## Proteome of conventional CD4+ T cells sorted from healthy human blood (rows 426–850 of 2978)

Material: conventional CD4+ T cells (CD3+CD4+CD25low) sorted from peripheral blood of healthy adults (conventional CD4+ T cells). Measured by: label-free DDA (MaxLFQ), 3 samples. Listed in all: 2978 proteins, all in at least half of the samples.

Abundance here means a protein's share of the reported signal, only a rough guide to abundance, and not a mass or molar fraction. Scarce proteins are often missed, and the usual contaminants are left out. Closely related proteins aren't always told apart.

ADD1: 0.039%; SH3BGRL: 0.039%; RPL24: 0.039%; GRB2: 0.039%; SNRPD1: 0.039%; ACAA2: 0.039%; GNB1: 0.038%; DNAJC8: 0.038%; RUVBL1: 0.038%; BIN2: 0.038%; NDUFS1: 0.038%; PCMT1: 0.038%; DDB1: 0.037%; EWSR1: 0.037%; RBBP4: 0.037%; SLFN5: 0.037%; INPP5D: 0.037%; SFXN1: 0.037%; NUTF2: 0.037%; RAB1B: 0.037%; SUMO2: 0.036%; BANF1: 0.036%; RPL9: 0.036%; CDC37: 0.036%; RPL27A: 0.036%; RASAL3: 0.036%; RBM14: 0.036%; CYRIB: 0.036%; TUBB8: 0.035%; NAP1L1: 0.035%.
SNRPD2: 0.035%; PSMC2: 0.034%; ZYX: 0.034%; YWHAQ: 0.034%; GCN1: 0.034%; VCL: 0.034%; PGLS: 0.034%; RPL26: 0.034%; ATP5PD: 0.034%; DLST: 0.034%; COX5A: 0.034%; ACAT1: 0.034%; MAPK1: 0.034%; EIF4A2: 0.034%; PPA2: 0.034%; SRSF2: 0.034%; PSMB1: 0.034%; HINT1: 0.034%; COX4I1: 0.034%; RPS6KA3: 0.033%; XPO1: 0.033%; LRRFIP1: 0.033%; SNU13: 0.033%; YWHAE: 0.033%; CTSD: 0.033%; ACAP1: 0.033%; GRAP2: 0.033%; RPS21: 0.033%; MAP4: 0.032%; BIN1: 0.032%.
CBR1: 0.032%; AKR1A1: 0.032%; RPL11: 0.032%; NNT: 0.032%; COX5B: 0.032%; ERAP1: 0.032%; RPL18A: 0.032%; TARDBP: 0.032%; SRP9: 0.032%; VDAC1: 0.032%; YBX1: 0.032%; ECH1: 0.032%; GSTO1: 0.031%; RECQL: 0.031%; SRSF6: 0.031%; CD44: 0.031%; RPL23: 0.031%; RPS27: 0.031%; UBE2L3: 0.031%; PSMC5: 0.031%; PYGB: 0.031%; PSMD2: 0.031%; GATD3: 0.031%; KCNAB2: 0.031%; CAPNS1: 0.031%; TBCA: 0.031%; ATP2A3: 0.031%; NFKB1: 0.031%; UQCRC2: 0.031%; PRKAR1A: 0.03%.
RTRAF: 0.03%; COPG1: 0.03%; PSMB4: 0.03%; ETFA: 0.03%; ARL6IP5: 0.03%; CAPN1: 0.03%; MTHFD1: 0.03%; CDV3: 0.03%; STAT5A: 0.03%; RPL28: 0.029%; THRAP3: 0.029%; TRA2B: 0.029%; ERH: 0.029%; ADAR: 0.029%; RAB11B/RAB11A: 0.029%; PDHB: 0.029%; HADH: 0.029%; SH3BP1: 0.029%; VDAC2: 0.029%; CCS: 0.029%; ELAVL1: 0.029%; ELMO1: 0.029%; TMOD3: 0.029%; DEF6: 0.029%; SAFB: 0.029%; YARS1: 0.029%; FH: 0.028%; ACIN1: 0.028%; RANBP1: 0.028%; VARS1: 0.028%.
RUVBL2: 0.028%; RAB7A: 0.028%; RPL36: 0.028%; DOCK8: 0.028%; PRKCB: 0.028%; TSTD1: 0.028%; RPL13A: 0.028%; PSMC6: 0.028%; KARS1: 0.028%; ADSL: 0.028%; DDX3X: 0.027%; ARHGAP4: 0.027%; NUP210: 0.027%; RHOG: 0.027%; EXOSC8: 0.027%; ME2: 0.027%; ATP5F1C: 0.027%; IARS2: 0.027%; RPN2: 0.027%; PSMC3: 0.027%; CRIP1: 0.027%; FKBP1A: 0.027%; AP2B1: 0.027%; UGGT1: 0.027%; EML4: 0.027%; PDIA4: 0.027%; TUBA1C: 0.027%; PSMA2: 0.027%; SMCHD1: 0.027%; HNRNPH3: 0.027%.
USP14: 0.026%; CAPN2: 0.026%; RPS20: 0.026%; ECHS1: 0.026%; PSMD11: 0.026%; DNPEP: 0.026%; RPS15A: 0.026%; TAP1: 0.026%; PSMA3: 0.026%; GDI1: 0.026%; ITGB2: 0.026%; UBTF: 0.026%; TPT1: 0.026%; DARS1: 0.026%; THUMPD1: 0.026%; SART3: 0.026%; COPB1: 0.026%; MTA2: 0.026%; TFAM: 0.026%; PSMA4: 0.026%; XRN2: 0.026%; MTPN: 0.026%; PSMD5: 0.026%; CYFIP2: 0.026%; ADD3: 0.026%; CPNE1: 0.026%; PPA1: 0.026%; SASH3: 0.025%; USP7: 0.025%; BCAP31: 0.025%.
LRPPRC: 0.025%; SNRNP70: 0.025%; PSMB8: 0.025%; DLD: 0.025%; FAM107B: 0.025%; CHD4: 0.025%; DAZAP1: 0.025%; VDAC3: 0.025%; EPHX2: 0.025%; RCC2: 0.025%; RCSD1: 0.025%; PML: 0.025%; GLO1: 0.025%; SSRP1: 0.025%; DPYSL2: 0.025%; ABCF1: 0.025%; SNRPD3: 0.024%; PSMD3: 0.024%; PRKCSH: 0.024%; HNRNPAB: 0.024%; HARS1: 0.024%; PRPSAP2: 0.024%; HLA-B: 0.024%; THYN1: 0.024%; AIP: 0.024%; POLR2A: 0.024%; EIF3B: 0.024%; UBA6: 0.024%; AARS1: 0.024%; FARSB: 0.024%.
CAPG: 0.024%; ITGAL: 0.024%; PSMC4: 0.023%; SNRPN/SNRPB: 0.023%; TPP1: 0.023%; RPRD1B: 0.023%; RPL38: 0.023%; CPNE3: 0.023%; DEK: 0.023%; NASP: 0.023%; ETFB: 0.023%; RPS28: 0.023%; TCEA1: 0.023%; TOR1AIP1: 0.023%; RPA3: 0.023%; HMGN4: 0.023%; ANP32E: 0.023%; TOP2B: 0.023%; RPS24: 0.023%; FNBP1: 0.023%; TAPBP: 0.023%; RNASET2: 0.023%; SOD2: 0.023%; DKC1: 0.023%; B2M: 0.023%; PSMD13: 0.023%; ESD: 0.023%; GART: 0.023%; COX6B1: 0.023%; DDX6: 0.023%.
RPL35: 0.023%; NMT1: 0.023%; ATM: 0.022%; ERP29: 0.022%; ACADVL: 0.022%; CD5: 0.022%; OPA1: 0.022%; CAPZA2: 0.022%; HMOX2: 0.022%; EIF3C/EIF3CL: 0.022%; CYCS: 0.022%; ACLY: 0.022%; EIF2S3/EIF2S3B: 0.022%; GSTM2: 0.022%; DOK2: 0.022%; CRYZ: 0.022%; ST13/ST13P5/ST13P4: 0.022%; BTF3: 0.022%; DDOST: 0.022%; RPA2: 0.022%; HMGN2: 0.022%; WIPF1: 0.022%; PSMB3: 0.022%; ATP1A1: 0.022%; EIF3F: 0.022%; ESYT2: 0.022%; AIFM1: 0.022%; ACTR1A: 0.022%; RPS10: 0.022%; AKR7A2: 0.021%.
IPO5: 0.021%; PSMB9: 0.021%; NARS1: 0.021%; NACA: 0.021%; RANBP2: 0.021%; RPL31: 0.021%; SUPT16H: 0.021%; CDC5L: 0.021%; RBM39: 0.021%; PGD: 0.021%; RPS23: 0.021%; FLII: 0.021%; G6PD: 0.021%; EIF2S1: 0.021%; VPS4B: 0.021%; MYO18A: 0.021%; SLC25A11: 0.021%; LPXN: 0.021%; PDS5A: 0.021%; LONP1: 0.021%; CSTF2: 0.021%; SLC25A24: 0.021%; PIP4K2A: 0.021%; LYPLA2: 0.021%; DYNLL2: 0.021%; ATP5PF: 0.02%; SMARCA5: 0.02%; EIF3L: 0.02%; GBP2: 0.02%; ACAT2: 0.02%.
SEC22B: 0.02%; TPP2: 0.02%; PGM1: 0.02%; GRHPR: 0.02%; FKBP5: 0.02%; ATP5PB: 0.02%; RPL32: 0.02%; EPPK1: 0.02%; TMEM43: 0.02%; GPX1: 0.02%; FKBP3: 0.02%; LARS1: 0.02%; PDIA6: 0.02%; DDX24: 0.02%; PDS5B: 0.02%; ARHGAP1: 0.02%; PSMD1: 0.02%; SAE1: 0.02%; CCAR1: 0.02%; COX7A2: 0.02%; RPS15: 0.02%; IDH3A: 0.02%; EEF1B2: 0.02%; PSPC1: 0.02%; DLAT: 0.02%; UBE2V2: 0.02%; ARCN1: 0.02%; EPB41: 0.02%; GARS1: 0.019%; PPP1R7: 0.019%.
EFHD2: 0.019%; PUF60: 0.019%; OTUB1: 0.019%; TCERG1: 0.019%; PTPRCAP: 0.019%; DDT/DDTL: 0.019%; CELF2: 0.019%; RAB5C: 0.019%; PPP2CA: 0.019%; TMA7: 0.019%; TOP1: 0.019%; EIF4B: 0.019%; LCP2: 0.019%; SNRPG/SNRPGP15: 0.019%; EIF3G: 0.019%; NUDT21: 0.019%; NSUN2: 0.018%; PDCD5: 0.018%; POLR2B: 0.018%; PPP1R18: 0.018%; SYNE2: 0.018%; ETHE1: 0.018%; EIF3I: 0.018%; STMN1: 0.018%; SNRPA: 0.018%; CLIP1: 0.018%; CMPK1: 0.018%; SMARCC2: 0.018%; TAF15: 0.018%; BUB3: 0.018%.
ZC3HAV1: 0.018%; DCTN2: 0.018%; SRRT: 0.018%; RASGRP2: 0.018%; SYNE1: 0.018%; KTN1: 0.018%; OXCT1: 0.018%; EIF3D: 0.018%; MPI: 0.018%; WARS1: 0.018%; C1QBP: 0.018%; SEC31A: 0.018%; EIF3E: 0.018%; GSS: 0.018%; PPP1R12A: 0.018%; U2SURP: 0.018%; IMPDH2: 0.018%; AAK1: 0.018%; PLIN3: 0.018%; CACYBP: 0.018%; NDUFA4: 0.018%; CD47: 0.018%; PDCD6: 0.018%; YWHAG: 0.017%; STAT3: 0.017%; FAU: 0.017%; PAICS: 0.017%; OSTF1: 0.017%; NEK9: 0.017%; NAPA: 0.017%.
GLRX: 0.017%; UBQLN1: 0.017%; RANGAP1: 0.017%; ENO2: 0.017%; VPS35: 0.017%; PURA: 0.017%; TMEM109: 0.017%; SNRPA1: 0.017%; CPSF6: 0.017%; MAP2K2: 0.017%; HLA-C: 0.017%; ABCE1: 0.017%; NDUFV1: 0.017%; GLYR1: 0.017%; COPS4: 0.017%; IST1: 0.017%; LRRC47: 0.017%; APBB1IP: 0.017%; DDX39A: 0.017%; TSN: 0.016%; ACTL6A: 0.016%; ACADM: 0.016%; BCL11B: 0.016%; HUWE1: 0.016%; AHSA1: 0.016%; RBM8A: 0.016%; MYO1F: 0.016%; ANKRD44: 0.016%; ROCK2: 0.016%; ERAP2: 0.016%.
PSMC1: 0.016%; STK26: 0.016%; EDC4: 0.016%; CYB5R3: 0.016%; DCXR: 0.016%.